Pseudomonas putida methylmalonate-semialdehyde dehydrogenase (CoA acylating) (mmsA-I)

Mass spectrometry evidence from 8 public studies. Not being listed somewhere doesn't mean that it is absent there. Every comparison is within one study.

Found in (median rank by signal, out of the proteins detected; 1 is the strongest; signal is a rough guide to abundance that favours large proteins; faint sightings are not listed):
• cultured cells [rank 580 of 2100 (8 studies, middle half 470 to 850)]

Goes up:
• Pseudomonas putida KT2440 cells in early exponential growth | 0.2 mM NaF vs no NaF in crcB deletion | 1.8× (n=3)
• rhamnolipid-producing Pseudomonas putida JAG1 (KT2440 derivative) cells grown in M9 mineral medium | acetate vs glucose as sole carbon source | 1.6× (n=5)

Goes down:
• engineered Pseudomonas putida KT2440 strain grown in M9 minimal medium | p-coumarate added to D-alanine and L-malate vs D-alanine and L-malate alone | 1.9× (n=3)
• Pseudomonas putida KT2440 strain HGL0496 cultured in M9 glucose medium | isoprenol vs no isoprenol | 1.8× (n=3)
• Pseudomonas putida KT2440 CRISPRi strains engineered for isoprenol production | CRISPRi PP_0368+PP_0437 vs control strain | 2× (n=3)
• Pseudomonas putida KT2440 CRISPRi strains engineered for isoprenol production | CRISPRi PP_0368+PP_0528+PP_0812 vs control strain | 2.6× (n=3)
• Pseudomonas putida KT2440 CRISPRi strains engineered for isoprenol production | CRISPRi PP_0368+PP_0751+PP_0812+PP_0815 vs control strain | 2.1× (n=3)
• Pseudomonas putida KT2440 CRISPRi strains engineered for isoprenol production | CRISPRi PP_0368+PP_0751+PP_0812 vs control strain | 2.6× (n=3); this study has 15 more such comparisons